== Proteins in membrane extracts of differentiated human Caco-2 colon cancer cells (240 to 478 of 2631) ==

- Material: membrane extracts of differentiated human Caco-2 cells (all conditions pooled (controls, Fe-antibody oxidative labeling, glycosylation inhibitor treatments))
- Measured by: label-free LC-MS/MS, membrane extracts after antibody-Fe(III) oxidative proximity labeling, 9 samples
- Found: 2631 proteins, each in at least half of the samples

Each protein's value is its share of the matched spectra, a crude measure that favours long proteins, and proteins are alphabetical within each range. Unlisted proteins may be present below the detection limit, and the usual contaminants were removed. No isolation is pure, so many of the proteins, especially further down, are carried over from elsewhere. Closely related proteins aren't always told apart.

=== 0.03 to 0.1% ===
ABCB1 (ATP-dependent translocase ABCB1): known location: cell membrane and apical cell membrane; ABCC2 (ATP-binding cassette sub-family C member 2): known location: apical cell membrane; ABCC3 (ATP-binding cassette sub-family C member 3): known location: basolateral cell membrane and basal cell membrane; ABHD12 (Lysophosphatidylserine lipase ABHD12): known location: endoplasmic reticulum; ACAA1 (3-ketoacyl-CoA thiolase, peroxisomal): known location: peroxisome; ACAT1 (Acetyl-CoA acetyltransferase, mitochondrial): known location: mitochondrion; ACO2 (Aconitate hydratase, mitochondrial): known location: mitochondrion; ACSF2 (Medium-chain acyl-CoA ligase ACSF2, mitochondrial): known location: mitochondrion; ACTR3 (Actin-related protein 3): known location: cytoplasm and cytoskeleton; ADAM10 (Disintegrin and metalloproteinase domain-containing protein 10): known location: cell membrane and Golgi; AGPAT2 (1-acyl-sn-glycerol-3-phosphate acyltransferase beta): known location: endoplasmic reticulum; AGR2 (Anterior gradient protein 2 homolog): known location: secreted and endoplasmic reticulum; ALDH2 (Aldehyde dehydrogenase, mitochondrial): known location: mitochondrion; ALDH3A2 (Aldehyde dehydrogenase family 3 member A2): known location: microsome membrane and endoplasmic reticulum; ALDH6A1 (Methylmalonate-semialdehyde/malonate-semialdehyde dehydrogenase [acylating], mitochondrial): known location: mitochondrion; ALDOA (Fructose-bisphosphate aldolase A): known location: cytoplasm and myofibril; ALPG (Alkaline phosphatase, germ cell type): known location: cell membrane; ANPEP (Aminopeptidase N): known location: cell membrane; ANXA13 (Annexin A13): known location: apical cell membrane and cell membrane; ANXA6 (Annexin A6): known location: cytoplasm and melanosome; AP1B1 (AP-1 complex subunit beta-1): known location: Golgi and cytoplasmic vesicle; AP2A2 (AP-2 complex subunit alpha-2): known location: cell membrane and membrane; AP2B1 (AP-2 complex subunit beta): known location: cell membrane and membrane; APOE (Apolipoprotein E): known location: secreted and extracellular space; ARL8B (ADP-ribosylation factor-like protein 8B): known location: late endosome membrane and lysosome; ATL2 (Atlastin-2): known location: endoplasmic reticulum; ATP11A (Phospholipid-transporting ATPase IH): known location: cell membrane and early endosome; ATP5F1C (ATP synthase F(1) complex subunit gamma, mitochondrial): known location: mitochondrion; ATP5MG (ATP synthase F(0) complex subunit g, mitochondrial): known location: mitochondrion; ATP5PB (ATP synthase peripheral stalk subunit b, mitochondrial): known location: mitochondrion.
ATP5PD (ATP synthase peripheral stalk subunit d, mitochondrial): known location: mitochondrion; ATP6V0A1 (V-type proton ATPase 116 kDa subunit a 1): known location: cytoplasmic vesicle and clathrin-coated vesicle membrane; BASP1 (Brain acid soluble protein 1): known location: cell membrane and cell projection; BSG (Basigin): known location: melanosome and cell membrane; C1QBP (Complement component 1 Q subcomponent-binding protein, mitochondrial): known location: mitochondrion and nucleus; CADM1 (Cell adhesion molecule 1): known location: cell membrane and synapse; CCT3 (T-complex protein 1 subunit gamma): known location: cytoplasm; CCT7 (T-complex protein 1 subunit eta): known location: cytoplasm; CD55 (Complement decay-accelerating factor): known location: cell membrane and secreted; CD9 (CD9 antigen): known location: cell membrane and membrane; CDC42 (Cell division control protein 42 homolog): known location: cell membrane and cytoplasm; CERS2 (Ceramide synthase 2): known location: endoplasmic reticulum; CFL1 (Cofilin-1): known location: nucleus and cytoplasm; CKAP5 (Cytoskeleton-associated protein 5): known location: cytoplasm and cytoskeleton; CLIC1 (Chloride intracellular channel protein 1): known location: nucleus and cytoplasm; CLPTM1 (Putative lipid scramblase CLPTM1): known location: membrane; CNNM4 (Metal transporter CNNM4): known location: cell membrane; COMT (Catechol O-methyltransferase): known location: cytoplasm and cell membrane; COPA (Coatomer subunit alpha): known location: cytoplasm and Golgi; COPG1 (Coatomer subunit gamma-1): known location: cytoplasm and Golgi; CORO1C (Coronin-1C): known location: cell membrane and cell projection; COX4I1 (Cytochrome c oxidase subunit 4 isoform 1, mitochondrial): known location: mitochondrion; COX5A (Cytochrome c oxidase subunit 5A, mitochondrial): known location: mitochondrion; COX5B (Cytochrome c oxidase subunit 5B, mitochondrial): known location: mitochondrion; COX6B1 (Cytochrome c oxidase subunit 6B1): known location: mitochondrion; CS (Citrate synthase, mitochondrial): known location: mitochondrion; CYFIP1 (Cytoplasmic FMR1-interacting protein 1): known location: cytoplasm and perinuclear region; DDRGK1 (DDRGK domain-containing protein 1): known location: endoplasmic reticulum; DDX21 (Nucleolar RNA helicase 2): known location: nucleus and nucleolus; DGAT1 (Diacylglycerol O-acyltransferase 1): known location: endoplasmic reticulum.
DHCR24 (Delta(24)-sterol reductase): known location: endoplasmic reticulum and Golgi; DHRS7B (Dehydrogenase/reductase SDR family member 7B): known location: endoplasmic reticulum; DHX9 (ATP-dependent RNA helicase A): known location: nucleus and nucleoplasm; DLST (Dihydrolipoyllysine-residue succinyltransferase component of 2-oxoglutarate dehydrogenase complex, mitochondrial): known location: mitochondrion and nucleus; DNAJC5 (DnaJ homolog subfamily C member 5): known location: cytoplasm and cytosol; ECE1 (Endothelin-converting enzyme 1): known location: cell membrane; EHD1 (EH domain-containing protein 1): known location: recycling endosome membrane and early endosome membrane; EMD (Emerin): known location: nucleus; ENDOD1 (Endonuclease domain-containing 1 protein): known location: secreted; ENO1 (Alpha-enolase): known location: cytoplasm and cell membrane; EPB41L1 (Band 4.1-like protein 1): known location: cytoplasm and cytoskeleton; EPB41L5 (Band 4.1-like protein 5): known location: cytoplasm and cell junction; EPS8 (Epidermal growth factor receptor kinase substrate 8): known location: cytoplasm and cell cortex; EPS8L2 (Epidermal growth factor receptor kinase substrate 8-like protein 2): known location: cytoplasm and cell projection; ERGIC3 (Endoplasmic reticulum-Golgi intermediate compartment protein 3): known location: endoplasmic reticulum and Golgi; ERP44 (Endoplasmic reticulum resident protein 44): known location: endoplasmic reticulum; ETFA (Electron transfer flavoprotein subunit alpha, mitochondrial): known location: mitochondrion; ETFB (Electron transfer flavoprotein subunit beta): known location: mitochondrion; F11R (Junctional adhesion molecule A): known location: cell junction and tight junction; FBL (rRNA 2'-O-methyltransferase fibrillarin): known location: nucleus and nucleolus; FLOT2 (Flotillin-2): known location: cell membrane and membrane; GALNT2 (Polypeptide N-acetylgalactosaminyltransferase 2): known location: Golgi and secreted; GALNT3 (Polypeptide N-acetylgalactosaminyltransferase 3): known location: Golgi; GLDC (Glycine dehydrogenase (decarboxylating), mitochondrial): known location: mitochondrion; GLS (Glutaminase kidney isoform, mitochondrial): known location: mitochondrion and cytoplasm; GNA11 (Guanine nucleotide-binding protein subunit alpha-11): known location: cell membrane and cytoplasm; GNAI2 (Guanine nucleotide-binding protein G(i) subunit alpha-2): known location: cytoplasm and cytoskeleton; GNB1 (Guanine nucleotide-binding protein G(I)/G(S)/G(T) subunit beta-1); GNPAT (Dihydroxyacetone phosphate acyltransferase): known location: peroxisome; GOLIM4 (Golgi integral membrane protein 4): known location: Golgi and endosome membrane.
GOLM1 (Golgi membrane protein 1): known location: Golgi; GOSR2 (Golgi SNAP receptor complex member 2): known location: Golgi and endoplasmic reticulum; GPRC5A (Retinoic acid-induced protein 3): known location: cell membrane and cytoplasmic vesicle membrane; H2AZ1/H2AZ2 (Histone H2A.Z): known location: nucleus and chromosome; HACD3 (Very-long-chain (3R)-3-hydroxyacyl-CoA dehydratase 3): known location: endoplasmic reticulum; HADHB (Trifunctional enzyme subunit beta, mitochondrial): known location: mitochondrion and endoplasmic reticulum; HMGCS2 (Hydroxymethylglutaryl-CoA synthase, mitochondrial): known location: mitochondrion; HMOX2 (Heme oxygenase 2): known location: microsome membrane and endoplasmic reticulum; HP1BP3 (Heterochromatin protein 1-binding protein 3): known location: nucleus and chromosome; HSD17B2 (17-beta-hydroxysteroid dehydrogenase type 2): known location: endoplasmic reticulum; IGF2BP1 (Insulin-like growth factor 2 mRNA-binding protein 1): known location: nucleus and cytoplasm; INSR (Insulin receptor): known location: cell membrane and late endosome; ITGAV (Integrin alpha-V): known location: cell membrane and cell junction; KDELR2 (ER lumen protein-retaining receptor 2): known location: endoplasmic reticulum and Golgi; KIF5B (Kinesin-1 heavy chain): known location: cytoplasm and cytoskeleton; KTN1 (Kinectin): known location: endoplasmic reticulum; LETM1 (Mitochondrial proton/calcium exchanger protein): known location: mitochondrion; LMNA (Prelamin-A/C): known location: nucleus and nucleoplasm; LNPEP (Leucyl-cystinyl aminopeptidase): known location: cell membrane and secreted; LONP1 (Lon protease homolog, mitochondrial): known location: mitochondrion; LPCAT3 (Lysophospholipid acyltransferase 5): known location: endoplasmic reticulum; LRRC1 (Leucine-rich repeat-containing protein 1): known location: cytoplasm and membrane; LSR (Lipolysis-stimulated lipoprotein receptor): known location: cell membrane and cell junction; M6PR (Cation-dependent mannose-6-phosphate receptor): known location: lysosome; MARCKS (Myristoylated alanine-rich C-kinase substrate): known location: cell membrane and cytoplasm; MATR3 (Matrin-3): known location: nucleus; MAVS (Mitochondrial antiviral-signaling protein): known location: mitochondrion and peroxisome; MBOAT7 (Membrane-bound acylglycerophosphatidylinositol O-acyltransferase MBOAT7): known location: endoplasmic reticulum; MDH2 (Malate dehydrogenase, mitochondrial): known location: mitochondrion; MGST2 (Microsomal glutathione S-transferase 2): known location: endoplasmic reticulum and microsome membrane.
MLEC (Malectin): known location: endoplasmic reticulum; MT-CO2 (Cytochrome c oxidase subunit 2): known location: mitochondrion; MTTP (Microsomal triglyceride transfer protein large subunit): known location: endoplasmic reticulum and Golgi; MTX1 (Metaxin-1): known location: membrane and mitochondrion; MUC13 (Mucin-13): known location: cell membrane and apical cell membrane; NCLN (BOS complex subunit NCLN): known location: endoplasmic reticulum; NDRG1 (Protein NDRG1): known location: cytoplasm and cytosol; NHERF1 (Na(+)/H(+) exchange regulatory cofactor NHE-RF1): known location: cytoplasm and apical cell membrane; NPM1 (Nucleophosmin): known location: nucleus and nucleolus; NPTN (Neuroplastin): known location: cell membrane and postsynaptic density; NUCB1 (Nucleobindin-1): known location: Golgi and cytoplasm; NUMA1 (Nuclear mitotic apparatus protein 1): known location: nucleus and nucleoplasm; NUP155 (Nuclear pore complex protein Nup155): known location: nucleus and nuclear pore complex; NUP93 (Nuclear pore complex protein Nup93): known location: nucleus and nuclear pore complex; OAT (Ornithine aminotransferase, mitochondrial): known location: mitochondrion; OCIAD1 (OCIA domain-containing protein 1): known location: endosome; OCLN (Occludin): known location: cell membrane and cell junction; OGDH (2-oxoglutarate dehydrogenase complex component E1): known location: mitochondrion and nucleus; OPA1 (Dynamin-like GTPase OPA1, mitochondrial): known location: mitochondrion; P4HA1 (Prolyl 4-hydroxylase subunit alpha-1): known location: endoplasmic reticulum; PAG1 (Phosphoprotein associated with glycosphingolipid-enriched microdomains 1): known location: cell membrane; PCK2 (Phosphoenolpyruvate carboxykinase [GTP], mitochondrial): known location: mitochondrion; PDCD6IP (Programmed cell death 6-interacting protein): known location: cytoplasm and cytosol; PDHA1 (Pyruvate dehydrogenase E1 component subunit alpha, somatic form, mitochondrial): known location: mitochondrion; PDHB (Pyruvate dehydrogenase E1 component subunit beta, mitochondrial): known location: mitochondrion; PDZK1 (Na(+)/H(+) exchange regulatory cofactor NHE-RF3): known location: membrane and cell membrane; PFKP (ATP-dependent 6-phosphofructokinase, platelet type): known location: cytoplasm; PGK1 (Phosphoglycerate kinase 1): known location: cytoplasm and cytosol; PGRMC2 (Membrane-associated progesterone receptor component 2): known location: membrane and nucleus; PHGDH (D-3-phosphoglycerate dehydrogenase).
PIGS (GPI-anchor transamidase component PIGS): known location: endoplasmic reticulum; PLIN2 (Perilipin-2): known location: membrane and lipid droplet; PLS3 (Plastin-3): known location: cytoplasm; PPIA (Peptidyl-prolyl cis-trans isomerase A): known location: cytoplasm and secreted; PPIB (Peptidyl-prolyl cis-trans isomerase B): known location: virion and endoplasmic reticulum; PRDX1 (Peroxiredoxin-1): known location: cytoplasm and melanosome; PRKCSH (Glucosidase 2 subunit beta): known location: endoplasmic reticulum; PRSS8 (Prostasin): known location: cell membrane and secreted; PRXL2A (Peroxiredoxin-like 2A): known location: cytoplasm and secreted; PSAP (Prosaposin): known location: lysosome and secreted; PTK7 (Inactive tyrosine-protein kinase 7): known location: membrane and cell junction; PTPN1 (Tyrosine-protein phosphatase non-receptor type 1): known location: endoplasmic reticulum; PYCR1 (Pyrroline-5-carboxylate reductase 1, mitochondrial): known location: mitochondrion; RAB11A (Ras-related protein Rab-11A): known location: cell membrane and endosome membrane; RAB2A (Ras-related protein Rab-2A): known location: endoplasmic reticulum and melanosome; RAB5C (Ras-related protein Rab-5C): known location: cell membrane and early endosome membrane; RAC1 (Ras-related C3 botulinum toxin substrate 1): known location: cell membrane and melanosome; RACK1 (Small ribosomal subunit protein RACK1): known location: cell membrane and cytoplasm; RAP1B (Ras-related protein Rap-1b): known location: cell membrane and cytoplasm; RETSAT (All-trans-retinol 13,14-reductase): known location: endoplasmic reticulum; RMDN3 (Regulator of microtubule dynamics protein 3): known location: mitochondrion and cytoplasm; RPL10A (Large ribosomal subunit protein uL1): known location: cytoplasm; RPL13 (Large ribosomal subunit protein eL13): known location: cytoplasm; RPL13A (Large ribosomal subunit protein uL13): known location: cytoplasm; RPL17 (Large ribosomal subunit protein uL22): known location: cytoplasm; RPL18A (Large ribosomal subunit protein eL20): known location: cytoplasm; RPL19 (Large ribosomal subunit protein eL19): known location: cytoplasm; RPL21 (Large ribosomal subunit protein eL21): known location: cytoplasm and cytosol; RPL5 (Large ribosomal subunit protein uL18): known location: cytoplasm and nucleus; RPL6 (Large ribosomal subunit protein eL6): known location: cytoplasm and cytosol.
RPL7 (Large ribosomal subunit protein uL30): known location: cytoplasm; RPLP0 (Large ribosomal subunit protein uL10): known location: nucleus and cytoplasm; RPS2 (Small ribosomal subunit protein uS5): known location: cytoplasm and nucleus; RPS8 (Small ribosomal subunit protein eS8): known location: cytoplasm and membrane; RPS9 (Small ribosomal subunit protein uS4): known location: cytoplasm and nucleus; RTN4 (Reticulon-4): known location: endoplasmic reticulum and cell membrane; SAMM50 (Sorting and assembly machinery component 50 homolog): known location: mitochondrion and cytoplasm; SAR1A (Small COPII coat GTPase SAR1A): known location: endoplasmic reticulum and Golgi; SCARB1 (Scavenger receptor class B member 1): known location: cell membrane and membrane; SCCPDH (Saccharopine dehydrogenase-like oxidoreductase); SEC22B (Vesicle-trafficking protein SEC22b): known location: endoplasmic reticulum and Golgi; SEL1L (Protein sel-1 homolog 1): known location: endoplasmic reticulum; SEPTIN9 (Septin-9): known location: cytoplasm and cytoskeleton; SFXN3 (Sideroflexin-3): known location: mitochondrion; SHMT2 (Serine hydroxymethyltransferase, mitochondrial): known location: mitochondrion and cytoplasm; SLC16A1 (Monocarboxylate transporter 1): known location: cell membrane and basolateral cell membrane; SLC1A5 (Neutral amino acid transporter B(0)): known location: cell membrane and melanosome; SLC25A20 (Mitochondrial carnitine/acylcarnitine carrier protein): known location: mitochondrion; SLC26A6 (Solute carrier family 26 member 6): known location: cell membrane and apical cell membrane; SLC30A1 (Proton-coupled zinc antiporter SLC30A1): known location: cell membrane and basolateral cell membrane; SMPD4 (Sphingomyelin phosphodiesterase 4): known location: endoplasmic reticulum and Golgi; SND1 (Staphylococcal nuclease domain-containing protein 1): known location: cytoplasm and nucleus; SORL1 (Sortilin-related receptor): known location: Golgi and endosome membrane; SPTLC1 (Serine palmitoyltransferase 1): known location: endoplasmic reticulum; SQOR (Sulfide:quinone oxidoreductase, mitochondrial): known location: mitochondrion; SRPRB (Signal recognition particle receptor subunit beta): known location: endoplasmic reticulum; SSR1 (Translocon-associated protein subunit alpha): known location: endoplasmic reticulum; SSR4 (Translocon-associated protein subunit delta): known location: endoplasmic reticulum; ST14 (Suppressor of tumorigenicity 14 protein): known location: membrane; STIM1 (Stromal interaction molecule 1): known location: cell membrane and endoplasmic reticulum.
STOM (Stomatin): known location: cell membrane and cytoplasm; STT3B (Dolichyl-diphosphooligosaccharide--protein glycosyltransferase subunit STT3B): known location: endoplasmic reticulum; STX3 (Syntaxin-3): known location: apical cell membrane and nucleus; STX7 (Syntaxin-7): known location: early endosome membrane; STXBP2 (Syntaxin-binding protein 2); SUCLG2 (Succinate--CoA ligase [GDP-forming] subunit beta, mitochondrial): known location: mitochondrion; SUN1 (SUN domain-containing protein 1): known location: nucleus; TGOLN2 (Trans-Golgi network integral membrane protein 2): known location: cell membrane and Golgi; TLN1 (Talin-1): known location: cell projection and ruffle membrane; TMED10 (Transmembrane emp24 domain-containing protein 10): known location: endoplasmic reticulum and Golgi; TMED7 (Transmembrane emp24 domain-containing protein 7): known location: endoplasmic reticulum and Golgi; TMEM120A (Transmembrane protein 120A): known location: cell membrane and nucleus; TMEM214 (Transmembrane protein 214): known location: endoplasmic reticulum; TMEM33 (Transmembrane protein 33): known location: endoplasmic reticulum and melanosome; TMEM43 (Transmembrane protein 43): known location: endoplasmic reticulum and nucleus; TMT1B (Thiol S-methyltransferase TMT1B): known location: endoplasmic reticulum and lipid droplet; TMX1 (Thioredoxin-related transmembrane protein 1): known location: endoplasmic reticulum and mitochondrion; TMX2 (Thioredoxin-related transmembrane protein 2): known location: endoplasmic reticulum and mitochondrion; TOMM22 (Mitochondrial import receptor subunit TOM22 homolog): known location: mitochondrion; TOP2A (DNA topoisomerase 2-alpha): known location: cytoplasm and nucleus; TRAM1 (Translocating chain-associated membrane protein 1): known location: endoplasmic reticulum; TRIM28 (Transcription intermediary factor 1-beta): known location: nucleus; TSPAN8 (Tetraspanin-8): known location: cell membrane; UBXN4 (UBX domain-containing protein 4): known location: endoplasmic reticulum and nucleus; UGT8 (2-hydroxyacylsphingosine 1-beta-galactosyltransferase): known location: membrane and endoplasmic reticulum; UQCRFS1 (Cytochrome b-c1 complex subunit Rieske, mitochondrial): known location: mitochondrion; YES1 (Tyrosine-protein kinase Yes): known location: cell membrane and cytoplasm; YWHAB (14-3-3 protein beta/alpha): known location: cytoplasm and melanosome; ZMPSTE24 (CAAX prenyl protease 1 homolog): known location: endoplasmic reticulum and nucleus.